## Proteins of the tegument of adult Clonorchis sinensis liver flukes

Clonorchis sinensis is a liver fluke that lives in the bile ducts of humans and other fish-eating mammals and is a recognised cause of cholangiocarcinoma. Adult worms were recovered from the bile ducts of experimentally infected rodents. Their tegument, the syncytial outer layer that faces the host, was detached by freezing and thawing, and its proteins were pooled from a series of extraction buffers.

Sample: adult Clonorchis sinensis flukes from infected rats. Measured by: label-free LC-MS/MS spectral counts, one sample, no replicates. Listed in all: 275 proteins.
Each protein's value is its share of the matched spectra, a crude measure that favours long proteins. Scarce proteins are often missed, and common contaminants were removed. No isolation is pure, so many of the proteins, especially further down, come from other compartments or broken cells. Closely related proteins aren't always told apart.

| rank | gene | accession | description | share (%) |
| --- | --- | --- | --- | --- |
| 1 | CSKR_100146 | A0A8T1LZE6 | Pyruvate carboxylase | 2.6 |
| 2 | CSKR_106515 | A0A419PJB7 | Dye-decolorizing peroxidase YfeX | 2.4 |
| 3 | CSKR_112293 | Q8T6J8 | Myoglobin | 2.4 |
| 4 | CSKR_203997 | A0A8T1MT34 | Fatty acid-binding protein type 3 | 2.2 |
| 5 | CLF_102045 | H2KPI5 | Voltage-dependent anion channel protein 2 | 2.1 |
| 6 | CSKR_111156 | A0A8T1MXU0 | Calpain, variant 2 | 1.7 |
| 7 | CSKR_201251 | A0A8T1MNR8 | Myoferlin | 1.6 |
| 8 | CLF_110991 | G7YLC0 | glutamate dehydrogenase | 1.3 |
| 9 | CSKR_111935 | Q25595 | glutathione transferase | 1.2 |
| 10 | CSKR_104169 | A0A3R7DB39 | Glutathione S-transferase class-mu 28 kDa isozyme | 1.2 |
| 11 | CSKR_112810 | A0A8T1MTS0 | Succinate dehydrogenase flavoprotein subunit 1 SDH1 | 1.1 |
| 12 | CSKR_100503 | A0A8T1M165 | Enolase | 1.1 |
| 13 | CLF_108369 | G7YRK2 | Dynein light chain | 1.1 |
| 14 | CSKR_102853 | A0A419Q324 | Retinal dehydrogenase 1 | 1 |
| 15 | CSKR_107118 | A0A8T1MTZ3 | ATP synthase subunit beta | 1 |
| 16 | CLF_103490 | H2KQ97 | phosphoenolpyruvate carboxykinase (GTP) | 0.9 |
| 17 | CSKR_103728 | A0A8T1M8L8 | Leucyl aminopeptidase yscIV | 0.9 |
| 18 | CLF_102249 | H2KPM6 | Annexin A7 | 0.86 |
| 19 | CLF_104621 | G7YNX5 | Uncharacterized protein | 0.86 |
| 20 | CSKR_101937 | A0A8T1MGG4 | Glyceraldehyde-3-phosphate dehydrogenase | 0.75 |
| 21 | CSKR_103326 | A0A8T1MUI6 | Malate dehydrogenase | 0.75 |
| 22 | CSKR_102854 | A0A8T1MQM8 | Retinal dehydrogenase 1 | 0.71 |
| 23 | CLF_101625 | G7Y663 | Mitochondrial-processing peptidase subunit beta | 0.67 |
| 24 | CSKR_113606 | A0A8T1MDJ1 | Fructose-bisphosphate aldolase | 0.67 |
| 25 | CSKR_101570 | A0A3R7C7Q1 | Mitochondrial-processing peptidase subunit alpha | 0.67 |
| 26 | CLF_112356 | G7YW97 | Propionyl-CoA carboxylase alpha chain | 0.64 |
| 27 | CSKR_114088 | A0A419PXQ8 | ADP/ATP translocase | 0.64 |
| 28 | CSKR_113696 | A0A8T1MXP9 | Cystathionine beta-synthase | 0.64 |
| 29 | CLF_101230 | H2KP23 | fumarate hydratase | 0.64 |
| 30 | CSKR_108684 | A0A8T1MXP5 | Taurocyamine kinase | 0.64 |
| 31 | CLF_104772 | G7YCA9 | Actin beta/gamma 1 | 0.6 |
| 32 | CSKR_108498 | A0A8T1M2N7 | Glycine cleavage system P protein | 0.6 |
| 33 | CLF_110325 | G7YKJ4 | Desmoplakin SH3 domain-containing protein | 0.6 |
| 34 | CLF_100585 | G7Y3S9 | Actin beta/gamma 1 | 0.6 |
| 35 | AK3 | Q564A6 | GTP:AMP phosphotransferase, mitochondrial | 0.6 |
| 36 | CSKR_103416 | A0A3R7C7M8 | ATP synthase subunit alpha, mitochondrial | 0.56 |
| 37 | CSKR_111940 | Q5DM86 | Malate dehydrogenase, cytoplasmic | 0.56 |
| 38 | CSKR_102064 | A0A8T1MYU2 | Dynein light chain | 0.52 |
| 39 | CSKR_100245 | A0A8T1MK39 | Iso-1-cytochrome c | 0.52 |
| 40 | CSKR_110693 | A0A8T1LZY7 | glutathione transferase | 0.52 |
| 41 | CSKR_111419 | A0A8T1LXU6 | maleylacetoacetate isomerase | 0.52 |
| 42 | A0A8T1MSV6 | A0A8T1MSV6 | Proline dehydrogenase | 0.49 |
| 43 | CLF_102163 | G7Y7E2 | Four and a half LIM domains protein 3 | 0.49 |
| 44 | CSKR_105539 | A0A8T1MCD1 | Citrate synthase | 0.49 |
| 45 | CLF_102141 | H2KTC5 | oxoglutarate dehydrogenase (succinyl-transferring) | 0.49 |
| 46 | CLF_107996 | G7YHG7 | Phosphoglycerate kinase | 0.49 |
| 47 | CSKR_100337 | A0A419PDQ2 | Carnitine O-acetyltransferase mitochondrial | 0.49 |
| 48 | CSKR_100328 | A0A8T1MJ17 | Tegument antigen | 0.49 |
| 49 | CLF_106198 | G7YES7 | Formiminoglutamase | 0.45 |
| 50 | CLF_110064 | G7YK67 | Fatty-acid amide hydrolase 1 | 0.45 |
| 51 | CLF_108133 | G7YHN5 | Acetyl-CoA C-acetyltransferase | 0.45 |
| 52 | CSKR_103937 | A0A8T1MR01 | Branched-chain-amino-acid aminotransferase | 0.45 |
| 53 | CSKR_106185 | A0A3R7EPR5 | Heat shock cognate 71 kDa protein | 0.45 |
| 54 | B5G4Z0 | B5G4Z0 | Cathepsin F | 0.45 |
| 55 | CSKR_102215 | A0A419PFN1 | urocanate hydratase | 0.41 |
| 56 | CSKR_107967 | A0A8T1LZC8 | Succinate dehydrogenase [ubiquinone] iron-sulfur subunit, mitochondrial | 0.41 |
| 57 | CSKR_200262 | Q8MXC3 | Uncharacterized protein | 0.41 |
| 58 | TP21.1 | F2VT71 | Tegumental protein | 0.41 |
| 59 | CSKR_113533 | A0A8T1M823 | Sodium/glucose cotransporter 4 | 0.41 |
| 60 | CSKR_110661 | A0A419PP94 | fumarate hydratase | 0.41 |
| 61 | CLF_102855 | G7YN75 | Cytidine deaminase | 0.41 |
| 62 | CSKR_108764 | Q6Q2Z4 | Superoxide dismutase | 0.41 |
| 63 | CSKR_100793 | A0A3R7G5K9 | Dihydrolipoyllysine-residue succinyltransferase component of 2-oxoglutarate dehydrogenase complex, mitochondrial | 0.41 |
| 64 | CLF_105893 | H2KTR3 | Glutathione S-transferase omega-1 | 0.41 |
| 65 | CSKR_113444 | A0A8T1LYF9 | Malate dehydrogenase, NAD-dependent | 0.41 |
| 66 | GST1 | A1BNE5 | Glutathione transferase | 0.41 |
| 67 | CSKR_110003 | A0A8T1MQR3 | Plastin-2 | 0.41 |
| 68 | CSKR_109602 | A0A8T1MIP3 | Aconitate hydratase, mitochondrial | 0.41 |
| 69 | CLF_104200 | G7YNS8 | Molecular chaperone DnaK | 0.41 |
| 70 | CSKR_109497 | A0A419PGG0 | Propionyl-CoA carboxylase beta chain, mitochondrial | 0.41 |
| 71 | CSKR_101807 | A0A419QC73 | Tubulin beta chain | 0.41 |
| 72 | CSKR_109008 | A0A8T1MVC1 | Otoferlin, variant 2 | 0.41 |
| 73 | CLF_111059 | H2KV24 | Glucose-6-phosphate isomerase | 0.41 |
| 74 | CSKR_101911 | A0A3R7G318 | Uncharacterized protein | 0.37 |
| 75 | CSKR_103971 | A0A8T1M837 | Pyruvate dehydrogenase E1 component subunit beta | 0.37 |
| 76 | CSKR_100645 | A0A419PFY3 | Spectrin beta chain | 0.37 |
| 77 | CSKR_101598 | A0A8T1M4K3 | Cystathionine gamma-lyase | 0.37 |
| 78 | CLF_109226 | H2KSG0 | Probable glycerol kinase | 0.37 |
| 79 | CSKR_110055 | A0A8T1MYN1 | Dynein light chain 1, cytoplasmic | 0.37 |
| 80 | CSKR_101671 | A0A8T1M4X0 | Four and a half LIM domains protein 2 | 0.37 |
| 81 | CSKR_100863 | A0A8T1M4I5 | Carbonic anhydrase 2 | 0.34 |
| 82 | CLF_101908 | G7Y6U9 | Annexin | 0.34 |
| 83 | CSKR_114083 | A0A8T1MA11 | Succinyl-CoA:3-ketoacid-coenzyme A transferase | 0.34 |
| 84 | CSKR_105651 | A0A8T1LSW4 | Sodium/potassium-transporting ATPase subunit alpha | 0.34 |
| 85 | CSKR_109756 | A0A8T1LY20 | 14-3-3 class protein | 0.34 |
| 86 | CSKR_112396 | A0A8T1M4H8 | Uncharacterized protein | 0.34 |
| 87 | CLF_106562 | G7YQ15 | Cytochrome c oxidase subunit 5A, mitochondrial | 0.34 |
| 88 | CSKR_109678 | A0A8T1MHM7 | Heat shock protein HSP 90-alpha | 0.34 |
| 89 | CSKR_112077 | A0A8T1MRI7 | NADH-cytochrome b5 reductase | 0.34 |
| 90 | CLF_101909 | H2KPF9 | Annexin | 0.3 |
| 91 | CSKR_203692 | A0A8T1N0B2 | Peptidyl-prolyl cis-trans isomerase | 0.3 |
| 92 | CLF_110627 | H2KSW9 | dihydrolipoyl dehydrogenase | 0.3 |
| 93 | CLF_101068 | G7Y4W9 | Protein disulfide-isomerase | 0.3 |
| 94 | CSKR_101049 | A0A419QHT4 | alanine transaminase | 0.3 |
| 95 | CSKR_102019 | A0A8T1MXC2 | Succinate dehydrogenase flavoprotein subunit 4 SDH4 | 0.3 |
| 96 | CSKR_108837 | B0L0Y4 | Cathepsin B-like cysteine proteinase | 0.3 |
| 97 | CSKR_100329 | A0A8T1MJ79 | Tegument antigen | 0.3 |
| 98 | CSKR_101212 | A0A8T1MKT2 | Hemoglobinase | 0.3 |
| 99 | CLF_103548 | G7YNI5 | Delta-1-pyrroline-5-carboxylate dehydrogenase, mitochondrial | 0.3 |
| 100 | CLF_100013 | H2KNF5 | Tyrosine 3-monooxygenase/tryptophan 5-monooxygenase activation protein | 0.3 |
| 101 | CSKR_110663 | A0A8T1MT29 | 14 kDa fatty acid-binding protein | 0.3 |
| 102 | CLF_102136 | H2KTC4 | Kyphoscoliosis peptidase | 0.3 |
| 103 | CSKR_107857 | A0A3R7CTR4 | Tubulin alpha chain | 0.3 |
| 104 | CSKR_113517 | A0A8T1MDJ3 | Very long-chain specific acyl-CoA dehydrogenase, mitochondrial | 0.3 |
| 105 | CSKR_110806 | A0A8T1M1J3 | Pyruvate dehydrogenase E1 component subunit alpha | 0.3 |
| 106 | CSKR_102031 | A0A8T1MY14 | Serpin B3 | 0.3 |
| 107 | CSKR_103167 | A0A3R7CWF3 | Endophilin-B1 | 0.3 |
| 108 | CSKR_109963 | A0A419PZF6 | Spectrin alpha chain | 0.3 |
| 109 | CSKR_107352 | A0A8T1N0C9 | Uncharacterized protein | 0.3 |
| 110 | CSKR_105146 | A0A3R7CUP2 | Cytochrome c oxidase subunit 6B | 0.26 |
| 111 | CLF_104559 | H2KQR6 | Chloride intracellular channel exc-4 | 0.26 |
| 112 | CSKR_104566 | A0A3R7FK89 | Radixin | 0.26 |
| 113 | CSKR_100338 | A0A419PE51 | Carnitine O-acetyltransferase mitochondrial | 0.26 |
| 114 | CLF_109936 | G7YK00 | Uncharacterized protein | 0.26 |
| 115 | CLF_101319 | G7Y5H4 | Actin-interacting protein 1 | 0.26 |
| 116 | CSKR_109519 | A0A8T1MVY3 | Isocitrate dehydrogenase | 0.26 |
| 117 | CLF_111420 | G7YUU9 | Chaperonin GroEL | 0.26 |
| 118 | CSKR_112279 | A0A8T1M1V6 | Cytochrome c oxidase subunit 5B mitochondrial | 0.26 |
| 119 | CLF_102351 | H2KPP1 | Phosphate carrier protein mitochondrial | 0.26 |
| 120 | CLF_109874 | H2KSP8 | MICOS complex subunit MIC60 | 0.26 |
| 121 | CSKR_107059 | A0A8T1MHH7 | Tegument antigen | 0.26 |
| 122 | CSKR_101574 | A0A8T1ML74 | Mitochondrial pyruvate carrier | 0.26 |
| 123 | Q8MUB9 | Q8MUB9 | Calcium binding protein | 0.26 |
| 124 | CLF_109091 | H2KUH6 | Glycine amidinotransferase | 0.26 |
| 125 | CLF_102925 | G7Y8S7 | Enoyl-[acyl-carrier-protein] reductase, mitochondrial | 0.22 |
| 126 | CSKR_114027 | A0A8T1MX12 | Dynein light chain | 0.22 |
| 127 | E9KZF4 | E9KZF4 | PPMP I antigen Cs34 | 0.22 |
| 128 | CSKR_105640 | A0A3R7DP37 | methylmalonyl-CoA mutase | 0.22 |
| 129 | CLF_109937 | B1WA65 | Elongation factor 1-alpha | 0.22 |
| 130 | CSKR_105347 | A0A8T1MPV4 | Regulator of microtubule dynamics protein 1 | 0.22 |
| 131 | CSKR_109119 | A0A8T1ML72 | Phosphoglycerate mutase | 0.22 |
| 132 | CSKR_108225 | A0A8T1MSG8 | Tegument antigen | 0.22 |
| 133 | CLF_109908 | G7YJX9 | succinate dehydrogenase | 0.22 |
| 134 | CLF_107275 | G7YGH4 | Uncharacterized protein | 0.22 |
| 135 | CLF_108857 | G7YIM9 | Succinate--CoA ligase | 0.22 |
| 136 | CSKR_106968 | O97096 | glutathione transferase | 0.22 |
| 137 | CSKR_102063 | A0A3R7GVD7 | Dynein light chain 1, cytoplasmic | 0.22 |
| 138 | CLF_107394 | G7YGQ7 | Alpha-aminoadipic semialdehyde synthase | 0.22 |
| 139 | CLF_105910 | G7YEE0 | Succinate dehydrogenase (Ubiquinone) cytochrome b subunit | 0.22 |
| 140 | CLF_105343 | G7YDF5 | Ubiquinone biosynthesis monooxygenase Coq6 | 0.22 |
| 141 | CSKR_102088 | A0A419PMB0 | NADH-ubiquinone oxidoreductase 75 kDa subunit, mitochondrial | 0.22 |
| 142 | CSKR_104337 | A0A8T1MRE0 | Fatty acid amide hydrolase, variant 2 | 0.22 |
| 143 | CLF_103886 | G7YAJ7 | Tegument antigen | 0.22 |
| 144 | CSKR_110978 | A0A8T1ME83 | SH3 domain-containing protein | 0.19 |
| 145 | CLF_105079 | H2KQZ2 | Cystatin-A/B | 0.19 |
| 146 | cox2 | A0A7D3P0N5 | Cytochrome c oxidase subunit 2 | 0.19 |
| 147 | CSKR_106358 | A0A8T1LZ94 | Golgi-associated plant pathoproteinsis- protein 1 | 0.19 |
| 148 | CSKR_109947 | A0A8T1M3B2 | Dihydrolipoamide acetyltransferase component of pyruvate dehydrogenase complex | 0.19 |
| 149 | CSKR_201029 | A0A8T1MJZ3 | coproporphyrinogen oxidase | 0.19 |
| 150 | CSKR_112938 | A0A8T1MI85 | Uncharacterized protein | 0.19 |
| 151 | CLF_105389 | H2KTN7 | Cysteine and glycine-rich protein | 0.19 |
| 152 | CSKR_113634 | A0A8T1N2E7 | Acid sphingomyelinase-like phosphodiesterase 3a | 0.19 |
| 153 | CLF_112229 | G7YMD6 | Glycerol-3-phosphate dehydrogenase | 0.19 |
| 154 | CLF_102743 | H2KTE8 | L-2-hydroxyglutarate dehydrogenase, mitochondrial | 0.19 |
| 155 | CLF_102898 | H2KTF5 | Sodium/potassium-transporting ATPase subunit beta | 0.19 |
| 156 | CSKR_202282 | A0A3R7H831 | adenosine deaminase | 0.19 |
| 157 | A0A419PXK8 | A0A419PXK8 | Calreticulin | 0.19 |
| 158 | CLF_101494 | G7Y5W0 | Filamin | 0.19 |
| 159 | CSKR_113714 | A0A3R7GD73 | Dynein light chain | 0.19 |
| 160 | CLF_100932 | G7Y4K3 | Voltage-dependent anion channel protein 2 | 0.19 |
| 161 | CSKR_103624 | A0A8T1LZ32 | Triosephosphate isomerase | 0.19 |
| 162 | CSKR_106439 | A0A8T1N3N0 | Aspartate aminotransferase | 0.19 |
| 163 | CSKR_104453 | A0A3R7DDF7 | NADH-cytochrome b5 reductase | 0.19 |
| 164 | CSKR_110907 | A0A419PSM3 | Actin-1 | 0.19 |
| 165 | CSKR_202349 | A0A8T1MW07 | NADH dehydrogenase [ubiquinone] iron-sulfur protein 6, mitochondrial | 0.19 |
| 166 | CSKR_113524 | A0A8T1MF76 | Major vault protein | 0.19 |
| 167 | CLF_101849 | G7Y6P7 | Dynein light chain | 0.19 |
| 168 | CLF_111618 | G7YLT3 | hydroxyacylglutathione hydrolase | 0.19 |
| 169 | CSKR_111841 | A0A8T1MKP5 | 14-3-3 protein epsilon | 0.19 |
| 170 | CLF_102124 | G7Y7C5 | Filamin-C | 0.19 |
| 171 | CSKR_110782 | A0A8T1LZ22 | Carboxymethylenebutenolidase | 0.19 |
| 172 | CLF_111921 | G7YM44 | Fructose-bisphosphate aldolase | 0.19 |
| 173 | CSKR_101260 | A0A8T1LUY3 | Aldehyde dehydrogenase, mitochondrial | 0.19 |
| 174 | CSKR_108176 | A0A8T1LZP8 | Dihydrolipoamide acetyltransferase component of pyruvate dehydrogenase complex | 0.19 |
| 175 | CSKR_110894 | A0A8T1ME24 | 2-oxoisovalerate dehydrogenase subunit alpha | 0.19 |
| 176 | Q86C55 | Q86C55 | Cysteine proteinase 1 | 0.15 |
| 177 | CSKR_113566 | A0A8T1MA56 | ATP-binding cassette sub- D member 4 | 0.15 |
| 178 | CSKR_111198 | A0A8T1M9J2 | Complex I-15 kDa | 0.15 |
| 179 | CSKR_104905 | A0A419Q778 | 2,4-dienoyl-CoA reductase, mitochondrial | 0.15 |
| 180 | CLF_112668 | G7YWS1 | Rho GDP-dissociation inhibitor | 0.15 |
| 181 | CSKR_107651 | A0A3R7FT56 | NADH dehydrogenase [ubiquinone] flavoprotein 1, mitochondrial | 0.15 |
| 182 | mGST | B8K276 | Glutathione S-transferase 3, mitochondrial | 0.15 |
| 183 | CSKR_203633 | A0A8T1M037 | Cytochrome b-c1 complex subunit 7 | 0.15 |
| 184 | CSKR_110382 | A0A8T1M297 | NADH dehydrogenase [ubiquinone] 1 beta subcomplex subunit 9 | 0.15 |
| 185 | CSKR_110066 | A0A8T1M5J2 | Plasmepsin-2 | 0.15 |
| 186 | CSKR_104146 | A0A8T1ML30 | NAD-dependent protein deacylase | 0.15 |
| 187 | CSKR_106918 | C6FWG9 | Leucine aminopeptidase 1 | 0.15 |
| 188 | CLF_103297 | G7Y9I2 | Leukotriene-A4 hydrolase | 0.15 |
| 189 | CLF_104933 | G7YCM3 | NADH dehydrogenase [ubiquinone] 1 alpha subcomplex subunit 12 | 0.15 |
| 190 | CLF_105582 | G7YDR3 | Endophilin-A3 | 0.15 |
| 191 | CSKR_200389 | A0A8T1MDX2 | Thiosulfate sulfurtransferase/rhodanese-like domain-containing protein 3 | 0.15 |
| 192 | CSKR_114092 | A0A419Q9B1 | Calmodulin | 0.15 |
| 193 | CLF_106688 | H2KRM5 | Tubulin polymerization-promoting protein family member 2 | 0.15 |
| 194 | CSKR_109248 | A0A8T1M9W9 | Methylmalonyl-CoA epimerase, mitochondrial | 0.15 |
| 195 | CSKR_108053 | A0A8T1M632 | Cytochrome b-c1 complex subunit Rieske, mitochondrial | 0.15 |
| 196 | CLF_108340 | H2KUA5 | Microtubule-associated protein 1S | 0.15 |
| 197 | CSKR_100324 | A0A419PE03 | Tegument antigen | 0.15 |
| 198 | CSKR_109089 | A0A8T1MNS3 | Galectin domain-containing protein | 0.15 |
| 199 | CLF_107077 | G7YG49 | Titin | 0.15 |
| 200 | CLF_109644 | H2KSL0 | Elongation factor 2 | 0.15 |
| 201 | CSKR_111833 | A0A8T1M634 | Myophilin | 0.15 |
| 202 | CSKR_202088 | A0A8T1LX26 | 10 kDa heat shock protein, mitochondrial | 0.15 |
| 203 | CSKR_104800 | A0A3R7FB58 | Retinol dehydrogenase 12 | 0.15 |
| 204 | CSKR_112368 | A0A3R7FKI3 | Es1 protein, mitochondrial | 0.15 |
| 205 | CSKR_105799 | A0A419PVB9 | NADH dehydrogenase [ubiquinone] 1 beta subcomplex subunit 11, mitochondrial | 0.15 |
| 206 | CSKR_202745 | A0A8T1M1D2 | Uncharacterized protein | 0.15 |
| 207 | CSKR_107313 | A0A8T1M9L3 | Ornithine aminotransferase | 0.15 |
| 208 | CSKR_100885 | A0A8T1MGA3 | F-ATPase gamma subunit | 0.15 |
| 209 | CSKR_100300 | A0A8T1MI00 | Aminomethyltransferase | 0.15 |
| 210 | CSKR_204104 | A0A8T1MAZ0 | Protein disulfide-isomerase | 0.15 |
| 211 | CSKR_104339 | A0A8T1MR98 | Fatty acid amide hydrolase | 0.15 |
| 212 | CLF_109903 | H2KUR1 | Succinate-semialdehyde dehydrogenase | 0.15 |
| 213 | CLF_112959 | G7YXC3 | Solute carrier family 25 (Mitochondrial adenine nucleotide translocator) member 4/5/6/31 | 0.15 |
| 214 | CSKR_100773 | A0A3R7FAS7 | Uncharacterized protein | 0.15 |
| 215 | CSKR_102411 | A0A419QF28 | Cytochrome c | 0.15 |
| 216 | CSKR_114028 | A0A8T1MYM3 | Dynein light chain | 0.15 |
| 217 | CLF_110816 | H2KUZ0 | Thioredoxin peroxidase | 0.15 |
| 218 | CSKR_102723 | A0A8T1LTZ9 | Fructose-1,6-bisphosphatase | 0.15 |
| 219 | CLF_110619 | H2KSW7 | Complex I-49kD | 0.15 |
| 220 | CLF_106805 | H2KRP2 | NADH dehydrogenase [ubiquinone] 1 alpha subcomplex subunit 9, mitochondrial | 0.15 |
| 221 | CLF_109050 | G7YS77 | Lysosome-associated membrane glycoprotein 5 | 0.15 |
| 222 | CLF_109759 | G7YJS5 | Electron transfer flavoprotein subunit alpha | 0.15 |
| 223 | CLF_103269 | H2KQ58 | Transgelin | 0.11 |
| 224 | CLF_102832 | H2KPZ5 | Calponin | 0.11 |
| 225 | CSKR_107082 | A0A419QFQ4 | Severin | 0.11 |
| 226 | CSKR_106087 | A0A3R7GSQ2 | acetyl-CoA C-acyltransferase | 0.11 |
| 227 | CSKR_105080 | A0A8T1M7E2 | Tubulin beta-4B chain | 0.11 |
| 228 | CLF_104964 | G7YCP6 | Tubulin beta | 0.11 |
| 229 | CLF_106477 | G7YF88 | Elongation factor Tu, mitochondrial | 0.11 |
| 230 | CSKR_105456 | A0A3R7CX34 | Dynein light chain | 0.11 |
| 231 | CSKR_103824 | A0A3R7FDG9 | 2-iminobutanoate/2-iminopropanoate deaminase | 0.11 |
| 232 | CSKR_103240 | A0A8T1LXM8 | Ras-related protein Rab-25 | 0.11 |
| 233 | CSKR_109783 | A0A8T1LY55 | Ester hydrolase C11orf54 | 0.11 |
| 234 | CSKR_113853 | A0A8T1M7S6 | Ubiquinone biosynthesis protein | 0.11 |
| 235 | CSKR_105704 | A0A8T1MGR0 | 20 kDa calcium-binding protein | 0.11 |
| 236 | CSKR_103418 | A0A8T1MHU9 | Serine hydroxymethyltransferase | 0.11 |
| 237 | CSKR_110909 | A0A8T1MJW5 | 2-oxoisovalerate dehydrogenase subunit beta, mitochondrial | 0.11 |
| 238 | CSKR_105956 | A0A8T1MLZ2 | Mitochondrial protein import protein MAS5 | 0.11 |
| 239 | CSKR_105322 | A0A8T1MPT3 | Uncharacterized protein | 0.11 |
| 240 | CSKR_105144 | A0A8T1N0Z7 | Dynein light chain | 0.11 |
| 241 | CLF_105201 | G7YD68 | Uncharacterized protein | 0.11 |
| 242 | CLF_107714 | G7YH33 | Uncharacterized protein | 0.11 |
| 243 | CLF_112116 | G7YM96 | Sorting and assembly machinery component 50 homolog A | 0.11 |
| 244 | CLF_111270 | G7YUK3 | NADH dehydrogenase [ubiquinone] 1 beta subcomplex subunit 10 | 0.11 |
| 245 | CLF_100312 | G7Y363 | Methylmalonyl-CoA epimerase | 0.11 |
| 246 | CLF_110437 | G7YKQ7 | Metallo-beta-lactamase domain-containing protein 1 | 0.11 |
| 247 | CSKR_104441 | A0A8T1MFA5 | Elongation factor 1-gamma | 0.11 |
| 248 | CSKR_204016 | A0A8T1MYE0 | Cathepsin B-like cysteine proteinase | 0.11 |
| 249 | CLF_103101 | G7Y935 | Succinate--CoA ligase | 0.11 |
| 250 | CSKR_200709 | A0A8T1MH97 | peptidylprolyl isomerase | 0.11 |
| 251 | CSKR_110225 | A0A419PGJ5 | Histidine ammonia-lyase | 0.11 |
| 252 | inx | A0A419PPW6 | Innexin | 0.11 |
| 253 | CSKR_202229 | A0A8T1LWF7 | ATP synthase-coupling factor 6, mitochondrial | 0.11 |
| 254 | CSKR_114404 | A0A8T1LZI3 | Cofilin | 0.11 |
| 255 | CSKR_107143 | A0A8T1M1U5 | Very-long-chain 3-oxoacyl-CoA reductase | 0.11 |
| 256 | CSKR_101846 | A0A8T1M508 | ATP synthase subunit d, mitochondrial | 0.11 |
| 257 | CSKR_108051 | A0A8T1M6R3 | Uncharacterized protein | 0.11 |
| 258 | CSKR_200679 | A0A8T1MGT8 | ADP-ribosylation factor | 0.11 |
| 259 | CSKR_110416 | A0A8T1MLV6 | Haloacid dehalogenase-like hydrolase domain-containing 5 | 0.11 |
| 260 | CSKR_110583 | A0A8T1MUD4 | Calnexin | 0.11 |
| 261 | CSKR_105451 | A0A8T1N0L5 | Mitochondrial glutamate carrier 2 | 0.11 |
| 262 | CLF_103625 | G7YA24 | Uridine phosphorylase | 0.11 |
| 263 | TMA2 | F2VT67 | Surface membrane antigen | 0.11 |
| 264 | CLF_102397 | G7Y7U4 | Tyrosine 3-monooxygenase/tryptophan 5-monooxygenase activation protein | 0.11 |
| 265 | CLF_104669 | G7YC28 | ATP synthase subunit b | 0.11 |
| 266 | CLF_106112 | G7YER1 | Uncharacterized protein | 0.11 |
| 267 | CLF_107075 | G7YG47 | Mitochondrial fission 1 protein | 0.11 |
| 268 | CLF_101292 | G7Y5F2 | Glucose-6-phosphate 1-dehydrogenase | 0.11 |
| 269 | CLF_107836 | G7YR22 | methylmalonate-semialdehyde dehydrogenase (CoA acylating) | 0.11 |
| 270 | CLF_104259 | H2KQM1 | Glucosamine-6-phosphate isomerase | 0.11 |
| 271 | CLF_105908 | H2KRB4 | AFG3 family protein | 0.11 |
| 272 | CLF_106527 | H2KRJ7 | Myosin heavy chain | 0.11 |
| 273 | CLF_108715 | H2KUE1 | Chloride intracellular channel exc-4 | 0.11 |
| 274 | CSKR_110863 | A0A8T1MS64 | Cystatin domain-containing protein | 0.11 |
| 275 | CLF_111016 | H2KV16 | Natterin-4 | 0.11 |

The most abundant proteins are largely metabolic enzymes, including pyruvate carboxylase, phosphoenolpyruvate carboxykinase, succinate dehydrogenase and ATP synthase, alongside the mitochondrial anion channel VDAC2. Such a strong mitochondrial and cytosolic signal suggests that the freeze-thaw preparation also carries material from beneath the surface layer, possibly including underlying muscle. Myoglobin and the glutathione transferases are known to be abundant proteins of this fluke.